Title: THR4, Threonine synthase, Saccharomyces cerevisiae [P16120]

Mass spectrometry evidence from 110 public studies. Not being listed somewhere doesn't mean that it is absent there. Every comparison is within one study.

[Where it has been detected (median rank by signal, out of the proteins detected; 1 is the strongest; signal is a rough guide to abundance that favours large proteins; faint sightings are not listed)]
cultured cells: no. 200 of 2800 (97 studies, middle half 110 to 270)
colonies: no. 220 of 2500 (1 study)
meiotic cells: no. 270 of 2600 (1 study)

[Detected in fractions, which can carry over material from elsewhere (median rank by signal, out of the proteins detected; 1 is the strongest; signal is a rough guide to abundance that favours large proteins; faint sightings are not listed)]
cultured cells, soluble fraction: no. 120 of 2200 (4 studies, 46 to 250)
cultured cells, monosome fraction F1: no. 120 of 1000 (1 study)
cultured cells, cytosol: no. 210 of 2600 (1 study)
cultured cells, polysome fraction F2 (disomes): no. 150 of 920 (1 study)
cultured cells, polysome fraction F3: no. 170 of 840 (1 study)
cultured cells, polysome fraction F4: no. 180 of 810 (1 study)
cultured cells, insoluble fraction: no. 380 of 3000 (2 studies, 320 to 440)
cultured cells, heavy polysome fraction F5: no. 190 of 680 (1 study)
cultured cells, vacuoles: no. 260 of 1100 (1 study)
cultured cells, nucleus: no. 490 of 3400 (2 studies, 260 to 710)
cultured cells, 24,000 g pellet: no. 560 of 3400 (1 study)
cultured cells, 12,000 g pellet: no. 580 of 3600 (1 study)
cultured cells, 3,000 g pellet: no. 680 of 3900 (1 study)
cultured cells, 1,000 g pellet: no. 710 of 3900 (1 study)
cultured cells, 6,000 g pellet: no. 740 of 4000 (1 study)
cultured cells, mitochondria: no. 780 of 3300 (2 studies, 720 to 840)
cultured cells, chromatin: no. 940 of 4300 (2 studies, 640 to 1200)

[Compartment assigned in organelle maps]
cytosol: yeast cells

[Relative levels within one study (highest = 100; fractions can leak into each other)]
fractions of cultured cells: whole 100, crude membranes 11, carbonate-washed membranes 8, ER membranes, Rtn1 immunoisolation 5
fractions of cultured cells: cytosol 100, 3,000 g pellet 26, 1,000 g pellet 23, 6,000 g pellet 21, down to 78,000 g pellet 6

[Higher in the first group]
Saccharomyces cerevisiae anchor-away strain cells | Hsf1 depletion with Msn2/Msn4 deletion vs control strain, at 42 °C for 30 min | 1.6-fold (n=3)
clarified lysate of Saccharomyces cerevisiae BY4742 cells from log-phase culture | desiccated and rehydrated soluble fraction vs total lysate | 2-fold (n=3)
haploid Saccharomyces cerevisiae cells grown in SCD medium | prior heat shock vs no heat shock, 1 h glucose starvation | 1.9-fold (n=4)
mitochondria isolated from Saccharomyces cerevisiae YPH499 cells | 37 °C vs 23 °C in wild type | 1.5-fold (n=4)

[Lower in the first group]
Saccharomyces cerevisiae cells | 37 °C for 60 min vs 25 °C, wild type | 1.7-fold (n=3)
sucrose gradient fractions of formaldehyde-crosslinked cytoplasmic extracts from Saccharomyces cerevisiae BY4741 cells | 0.45 mM H2O2 (15 min) vs untreated, monosome fraction | 1.7-fold (n=4)
Saccharomyces cerevisiae cells | ethanol vs glucose as carbon source, wild type | 2.3-fold (n=4)

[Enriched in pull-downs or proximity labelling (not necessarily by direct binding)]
anti-HA pull-downs from Saccharomyces cerevisiae cell lysates | HA-PUB1 mutant N pull-down vs background control pull-down | 3.1-fold (n=5)
anti-FLAG pull-downs from lysed mitochondria of Saccharomyces cerevisiae | Phb2-FLAG pull-down vs untagged wild-type control, LDS elution | 3.2-fold (n=3)

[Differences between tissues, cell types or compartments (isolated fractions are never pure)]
Saccharomyces cerevisiae cells expressing Elo3 bait grown in SCD complete medium | Elo3-isolated ER membranes vs whole cell lysate | 57-fold lower (n=3)
Saccharomyces cerevisiae cells expressing Rtn1 bait grown in SCD complete medium | Rtn1-isolated ER membranes vs whole cell lysate | 37-fold lower (n=3)

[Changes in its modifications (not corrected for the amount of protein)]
S467 phosphorylation (P16120): Saccharomyces cerevisiae cells grown in synthetic dextrose complete medium | rim15 deletion vs wild type, both treated with rapamycin for 1 h | 4.3-fold higher (n=3)
S467 phosphorylation (P16120): Saccharomyces cerevisiae cells grown in synthetic dextrose complete medium | rapamycin for 1 h vs untreated, in npr1 deletion cells | 3.2-fold higher (n=3)